== Lclat1 Lysocardiolipin acyltransferase 1, Rattus norvegicus ==

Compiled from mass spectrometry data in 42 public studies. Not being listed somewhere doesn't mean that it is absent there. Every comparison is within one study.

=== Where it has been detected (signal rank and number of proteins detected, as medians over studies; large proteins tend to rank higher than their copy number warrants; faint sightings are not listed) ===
- kidney tubules  no. 1600 of 5900 (1 study)
- primitive heart tube  no. 1900 of 7100 (1 study)
- glomerulus  no. 2000 of 6200 (1 study)
- kidney  no. 2400 of 7300 (3 studies, 2300 to 2800)
- heart left ventricle  no. 1700 of 3300 (1 study)
- cardiomyocytes  no. 2000 of 4000 (3 studies, 1600 to 2100)
- prostate  no. 1900 of 3900 (1 study)
- cultured neuronal cells  no. 2700 of 6300 (1 study)
- INS-1E cells  no. 3500 of 10000 (1 study)
- liver  no. 2200 of 3900 (6 studies, 1700 to 2400)
- frontal cortex  no. 2700 of 5800 (2 studies, 2400 to 3000)
- medial prefrontal cortex  no. 2400 of 4500 (1 study)
- atrial cardiomyocytes  no. 2500 of 4400 (1 study)
- RCS cells  no. 2200 of 3400 (1 study)
- heart  no. 2800 of 5500 (4 studies, 1800 to 2900)
- testis  no. 2900 of 5600 (1 study)
- nucleus accumbens  no. 3100 of 5900 (2 studies, 3100 to 3200)
- hippocampus  no. 3400 of 6800 (4 studies, 2800 to 3600)
- neurointermediate lobe of pituitary  no. 3800 of 7400 (2 studies, 3600 to 4000)
- spinal cord  no. 3600 of 6700 (2 studies, 3600 to 3700)
- trigeminal ganglion  no. 3100 of 4800 (1 study)
- cerebellum molecular layer  no. 3300 of 5100 (1 study)
- left ventricle  no. 3600 of 5400 (1 study)
- cerebellar white matter  no. 3400 of 4900 (1 study)
- bone marrow mesenchymal stromal cells  no. 4200 of 7300 (1 study)
- NR8383 cells  no. 4100 of 6000 (1 study)
- lung  no. 5300 of 7600 (2 studies, 3500 to 7000)

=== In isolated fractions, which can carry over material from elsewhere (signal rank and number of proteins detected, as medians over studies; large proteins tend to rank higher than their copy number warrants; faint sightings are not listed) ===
- INS-1E cells, membranes  no. 1700 of 9300 (1 study)
- liver, microsomes  no. 1300 of 5400 (1 study)
- L6 myoblasts, membranes  no. 1800 of 6200 (1 study)

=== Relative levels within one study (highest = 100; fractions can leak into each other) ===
- fractions of INS-1E cells: membranes 100, whole 39, nucleus 14

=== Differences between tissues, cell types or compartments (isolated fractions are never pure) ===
- membrane fraction vs total lysate — Rattus norvegicus INS-1E cells — 2× higher (n=3)
- nucleus vs total lysate — Rattus norvegicus INS-1E cells — 2.6× lower (n=3)
- lung vs kidney — Rattus norvegicus — 1.7× lower (n=4)